Title: Menin-GFP interaction partners in human MV4-11 leukemia cells treated with VTP-50469

VTP-50469 is a small-molecule menin-MLL inhibitor. It occupies the pocket on menin that binds MLL and MLL fusion proteins, and the same pocket binds the transcription factor JUND. MV4-11 leukemia cells, which carry an MLL rearrangement and express doxycycline-induced Menin-GFP, were treated with the drug. Their nuclear extracts were then pulled down on GFP-binding beads and compared with plain agarose control beads.

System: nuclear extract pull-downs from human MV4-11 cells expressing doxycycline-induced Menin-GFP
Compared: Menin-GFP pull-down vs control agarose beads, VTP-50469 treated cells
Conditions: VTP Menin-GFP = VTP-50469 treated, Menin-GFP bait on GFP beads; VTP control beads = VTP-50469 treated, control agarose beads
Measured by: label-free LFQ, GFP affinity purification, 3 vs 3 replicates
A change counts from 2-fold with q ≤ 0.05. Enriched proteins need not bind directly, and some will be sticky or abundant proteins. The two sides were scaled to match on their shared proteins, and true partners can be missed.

Of 865 proteins tested, 54 were enriched.

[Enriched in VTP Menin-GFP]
ZYX Zyxin | 80x, 3/3 agree
TAF15 TATA-binding protein-associated factor 2N | 43x, 3/3 agree
PSIP1 PC4 and SFRS1-interacting protein | 13x, 3/3 agree
PCMT1 Protein-L-isoaspartate(D-aspartate) O-methyltransferase | 13x, 3/3 agree
DNAJA1 DnaJ homolog subfamily A member 1 | 10x, 3/3 agree
DDB1 DNA damage-binding protein 1 | 9.1x, 3/3 agree
HSPA1B/HSPA1A Heat shock 70 kDa protein 1B | 4x, 3/3 agree
RPS27A/UBA52/UBB/… Ubiquitin-ribosomal protein eS31 fusion protein | 3.4x, 3/3 agree
PTBP3 Polypyrimidine tract-binding protein 3 | 2.2x, 3/3 agree
HNRNPUL1 Heterogeneous nuclear ribonucleoprotein U-like protein 1 | 2.1x, 3/3 agree
TUBA1C Tubulin alpha-1C chain | 2.1x, 3/3 agree
RPS27L Ribosomal protein eS27-like | 2.1x, 3/3 agree

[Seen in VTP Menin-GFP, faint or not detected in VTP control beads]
MEN1 Menin | 3/3 replicates
KMT2B Histone-lysine N-methyltransferase 2B | 3/3 replicates
LPXN Leupaxin | 3/3 replicates
FHL3 Four and a half LIM domains protein 3 | 3/3 replicates
MSRB2 Methionine-R-sulfoxide reductase B2, mitochondrial | 3/3 replicates
RAD23B UV excision repair protein RAD23 homolog B | 3/3 replicates
DNAJA2 DnaJ homolog subfamily A member 2 | 3/3 replicates
RAD23A UV excision repair protein RAD23 homolog A | 3/3 replicates
CLNS1A Methylosome subunit pICln | 3/3 replicates
SEC61B Protein transport protein Sec61 subunit beta | 3/3 replicates
DCAF11 DDB1- and CUL4-associated factor 11 | 3/3 replicates
GMDS GDP-mannose 4,6 dehydratase | 3/3 replicates
SLIRP SRA stem-loop-interacting RNA-binding protein, mitochondrial | 3/3 replicates
TNS3 Tensin-3 | 3/3 replicates
EFHD2 EF-hand domain-containing protein D2 | 3/3 replicates
DNAJA3 DnaJ homolog subfamily A member 3, mitochondrial | 3/3 replicates
RBPJ Recombining binding protein suppressor of hairless | 3/3 replicates
PPP1R11 E3 ubiquitin-protein ligase PPP1R11 | 3/3 replicates
SF3B5 Splicing factor 3B subunit 5 | 3/3 replicates
NSUN5 28S rRNA (cytosine-C(5))-methyltransferase | 3/3 replicates
DNAJB6 DnaJ homolog subfamily B member 6 | 3/3 replicates
SMN1 Survival motor neuron protein | 3/3 replicates
SDF2L1 Stromal cell-derived factor 2-like protein 1 | 3/3 replicates
HAX1 HCLS1-associated protein X-1 | 3/3 replicates
SPC24 Kinetochore protein Spc24 | 3/3 replicates
UBP1 Upstream-binding protein 1 | 3/3 replicates
USP4 Ubiquitin carboxyl-terminal hydrolase 4 | 3/3 replicates
TRMT6 tRNA (adenine(58)-N(1))-methyltransferase non-catalytic subunit TRM6 | 3/3 replicates
ZC3HC1 Zinc finger C3HC-type protein 1 | 3/3 replicates
SUN2 SUN domain-containing protein 2 | 3/3 replicates
SNRNP70 U1 small nuclear ribonucleoprotein 70 kDa | 3/3 replicates
U2SURP U2 snRNP-associated SURP motif-containing protein | 3/3 replicates
PLAUR Urokinase plasminogen activator surface receptor | 3/3 replicates
RRP1B Ribosomal RNA processing protein 1 homolog B | 3/3 replicates
TRMT1 tRNA (guanine(26)-N(2))-dimethyltransferase | 3/3 replicates
HNRNPH2 Heterogeneous nuclear ribonucleoprotein H2 | 3/3 replicates
RB1 Retinoblastoma-associated protein | 3/3 replicates
PLEC Plectin | 3/3 replicates
DEF6 Differentially expressed in FDCP 6 homolog | 3/3 replicates
GNL3L Guanine nucleotide-binding protein-like 3-like protein | 3/3 replicates
EIF3E Eukaryotic translation initiation factor 3 subunit E | 3/3 replicates
SERPINH1 Serpin H1 | 3/3 replicates

The leading enriched proteins include PSIP1, the CUL4 adaptor DDB1 with its substrate receptor DCAF11, and chaperones such as DNAJA1, DNAJA2 and HSPA1A. Zyxin and the related LIM-domain protein leupaxin are also strongly enriched. Some of the very large enrichments involve proteins that bind beads readily, so they should be read as candidate rather than confirmed partners.